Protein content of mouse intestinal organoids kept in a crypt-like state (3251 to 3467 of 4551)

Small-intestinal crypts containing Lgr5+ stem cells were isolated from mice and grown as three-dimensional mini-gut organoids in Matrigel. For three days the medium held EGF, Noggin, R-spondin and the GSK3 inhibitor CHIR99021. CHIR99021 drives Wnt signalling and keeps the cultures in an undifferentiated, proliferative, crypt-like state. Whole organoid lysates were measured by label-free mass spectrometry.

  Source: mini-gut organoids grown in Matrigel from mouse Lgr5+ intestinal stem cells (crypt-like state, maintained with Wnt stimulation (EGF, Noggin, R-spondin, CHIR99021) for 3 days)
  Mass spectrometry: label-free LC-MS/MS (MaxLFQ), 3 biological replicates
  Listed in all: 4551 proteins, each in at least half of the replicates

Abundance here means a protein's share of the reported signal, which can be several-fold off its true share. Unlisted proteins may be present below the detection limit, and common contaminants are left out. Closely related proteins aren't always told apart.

3251. Rnf126 | 11 ppm
3252. Pnpo | 11 ppm
3253. Coq7 | 11 ppm
3254. Tubg1/Tubg2 | 11 ppm
3255. Phf6 | 11 ppm
3256. Manba | 11 ppm
3257. Casp7 | 11 ppm
3258. Hs1bp3 | 11 ppm
3259. Ipo11 | 11 ppm
3260. Pfdn1 | 11 ppm
3261. Armc1 | 11 ppm
3262. Clps | 11 ppm
3263. Aamdc | 11 ppm
3264. Sox9 | 11 ppm
3265. Thada | 11 ppm
3266. Lancl2 | 11 ppm
3267. Tmem167a | 11 ppm
3268. Uprt | 11 ppm
3269. Rbm7 | 11 ppm
3270. Prc1 | 11 ppm
3271. Clptm1l | 11 ppm
3272. Ubqln4 | 11 ppm
3273. Parl | 11 ppm
3274. Ldah | 11 ppm
3275. Serinc3 | 11 ppm
3276. Brcc3 | 11 ppm
3277. Pkn1 | 11 ppm
3278. Dnajb6 | 11 ppm
3279. Heph | 11 ppm
3280. Ogfod3 | 11 ppm
3281. Rsu1 | 11 ppm
3282. Tom1 | 11 ppm
3283. Iws1 | 11 ppm
3284. Kti12 | 11 ppm
3285. Septin8 | 11 ppm
3286. Tmed1 | 11 ppm
3287. Ccdc43 | 11 ppm
3288. Creld2 | 11 ppm
3289. Thumpd3 | 11 ppm
3290. S100a13 | 11 ppm, found in 2 of 3
3291. Myd88 | 11 ppm
3292. Phyh | 11 ppm
3293. Smpdl3a | 11 ppm
3294. Mindy1 | 11 ppm
3295. Isoc2a | 11 ppm
3296. Atpaf2 | 11 ppm
3297. Gimd1 | 11 ppm
3298. Irak4 | 11 ppm
3299. Pex6 | 11 ppm
3300. Smap | 11 ppm
3301. Ciao1 | 11 ppm
3302. Ranbp9 | 11 ppm
3303. Sh3bgrl2 | 11 ppm
3304. Tmem41b | 11 ppm
3305. Atp2a3 | 11 ppm
3306. Wdr74 | 11 ppm
3307. Emc10 | 10 ppm
3308. Aldh7a1 | 10 ppm
3309. Arhgap27 | 10 ppm
3310. Mt1 | 10 ppm
3311. Cwh43 | 10 ppm
3312. Cdhr5 | 10 ppm
3313. Usp19 | 10 ppm
3314. Cdk18 | 10 ppm
3315. Nck2 | 10 ppm
3316. Cnot11 | 10 ppm
3317. Ppil3 | 10 ppm
3318. Mob2 | 10 ppm
3319. Gosr1 | 10 ppm
3320. Slc39a4 | 10 ppm
3321. Virma | 10 ppm
3322. Rps19bp1 | 10 ppm
3323. Trp53i11 | 10 ppm
3324. Ctsl | 10 ppm
3325. Nudcd3 | 10 ppm
3326. Tpmt | 10 ppm
3327. Rbm33 | 10 ppm
3328. Golph3 | 10 ppm
3329. Map4k4/Tnik | 10 ppm
3330. Sh3glb1 | 10 ppm
3331. Ripk1 | 10 ppm
3332. Stx16 | 10 ppm
3333. Ndufaf3 | 10 ppm
3334. Ttc38 | 10 ppm
3335. Ctse | 10 ppm
3336. Pdzd8 | 10 ppm
3337. Eif4e2 | 10 ppm
3338. Ppp2r5a | 10 ppm
3339. Trappc12 | 10 ppm
3340. Pold3 | 10 ppm
3341. Septin6 | 10 ppm
3342. Trmt1l | 10 ppm
3343. Hmbs | 10 ppm
3344. Fuca2 | 10 ppm
3345. Golga5 | 10 ppm
3346. Hnf1a | 10 ppm
3347. Emc6 | 10 ppm
3348. Prmt3 | 10 ppm
3349. Vti1a | 10 ppm
3350. Nfkb1 | 10 ppm
3351. Racgap1 | 10 ppm
3352. Naprt | 10 ppm
3353. Rbfox2/Rbfox1/Rbfox3 | 10 ppm
3354. Nsun4 | 10 ppm
3355. Ndufv3 | 10 ppm
3356. RtcA | 10 ppm
3357. Fam241b | 9.9 ppm
3358. Ythdf1 | 9.9 ppm
3359. Vps51 | 9.9 ppm
3360. Rap1a | 9.9 ppm
3361. Kif20a | 9.9 ppm
3362. Cmbl | 9.9 ppm
3363. Nkrf | 9.9 ppm
3364. Rreb1 | 9.9 ppm
3365. Ctc1 | 9.9 ppm
3366. Ppp4r1 | 9.9 ppm
3367. Iba57 | 9.9 ppm
3368. Tbk1 | 9.9 ppm
3369. Necap2 | 9.9 ppm
3370. Elmo3 | 9.9 ppm
3371. Dr1 | 9.8 ppm
3372. Ufc1 | 9.8 ppm
3373. Zscan21/Znf354c/Zfp62 | 9.8 ppm
3374. Slc29a1 | 9.8 ppm
3375. Prune1 | 9.8 ppm
3376. Pclaf | 9.8 ppm
3377. Eps15 | 9.8 ppm
3378. Crebbp/Ep300 | 9.8 ppm
3379. Mospd2 | 9.8 ppm
3380. Ncbp3 | 9.8 ppm
3381. Kif13a | 9.8 ppm
3382. Pts | 9.8 ppm
3383. Golga7 | 9.7 ppm
3384. Mfn1 | 9.7 ppm
3385. Sfr1 | 9.7 ppm
3386. Ado | 9.7 ppm
3387. Arl2 | 9.6 ppm
3388. Tollip | 9.6 ppm
3389. Ddx31 | 9.6 ppm
3390. Tom1l1 | 9.6 ppm
3391. Prkab1 | 9.6 ppm
3392. Qsox2 | 9.6 ppm
3393. Bag2 | 9.6 ppm
3394. Atg16l1 | 9.6 ppm
3395. Hook2 | 9.6 ppm
3396. Myo7a | 9.6 ppm
3397. Scyl1 | 9.6 ppm
3398. Slc12a9 | 9.5 ppm
3399. Srek1 | 9.5 ppm
3400. Topbp1 | 9.5 ppm
3401. Lpgat1 | 9.5 ppm
3402. Ints2 | 9.5 ppm
3403. Tead1/Tead3/Tead2/… | 9.5 ppm
3404. Mt2 | 9.5 ppm
3405. Paxbp1 | 9.5 ppm
3406. Otud4 | 9.5 ppm
3407. Dcxr | 9.5 ppm
3408. Anapc7 | 9.5 ppm
3409. Ddx49 | 9.5 ppm
3410. Scfd2 | 9.5 ppm
3411. Wbp2 | 9.5 ppm
3412. Tcaf2 | 9.4 ppm
3413. Arfip2 | 9.4 ppm
3414. Synpr | 9.4 ppm
3415. Sdhaf2 | 9.4 ppm
3416. Meaf6 | 9.4 ppm
3417. Gnpat | 9.4 ppm
3418. Ccdc134 | 9.4 ppm
3419. Arl3 | 9.4 ppm
3420. Rufy1 | 9.4 ppm
3421. Esrp2 | 9.4 ppm
3422. Stn1 | 9.3 ppm
3423. Fbp1 | 9.3 ppm
3424. Stx8 | 9.3 ppm
3425. Trmu | 9.3 ppm
3426. Ublcp1 | 9.3 ppm
3427. Nme4 | 9.3 ppm
3428. Plbd2 | 9.3 ppm
3429. Tmem120a | 9.3 ppm
3430. Chmp6 | 9.3 ppm
3431. Cog8 | 9.3 ppm
3432. Bod1l | 9.3 ppm
3433. Lgmn | 9.2 ppm
3434. Tmem70 | 9.2 ppm
3435. Trrap | 9.2 ppm
3436. Wdr11 | 9.2 ppm
3437. Kiaa2013 | 9.2 ppm
3438. Etv6 | 9.2 ppm
3439. Arpc1a | 9.2 ppm
3440. Exoc1 | 9.2 ppm
3441. Hax1 | 9.2 ppm
3442. Zzef1 | 9.2 ppm
3443. Ca2 | 9.2 ppm
3444. Ldhd | 9.2 ppm
3445. C1galt1c1 | 9.1 ppm
3446. Hgh1 | 9.1 ppm
3447. Acot11 | 9.1 ppm
3448. Pter | 9.1 ppm
3449. Osbpl9 | 9.1 ppm
3450. Hmg20a | 9.1 ppm
3451. Hmgcr | 9.1 ppm
3452. Vps26c | 9.1 ppm
3453. Ralgapa2 | 9.1 ppm
3454. Toe1 | 9 ppm
3455. Frmd8 | 9 ppm
3456. Stom | 9 ppm
3457. Knop1 | 9 ppm
3458. Vps53 | 9 ppm
3459. Sap130 | 9 ppm
3460. Alkbh5 | 9 ppm
3461. Cmss1 | 9 ppm
3462. Golt1b | 9 ppm
3463. Cd9 | 9 ppm
3464. Ptgfrn | 8.9 ppm
3465. Leo1 | 8.9 ppm
3466. Rida | 8.9 ppm
3467. Fam210a | 8.9 ppm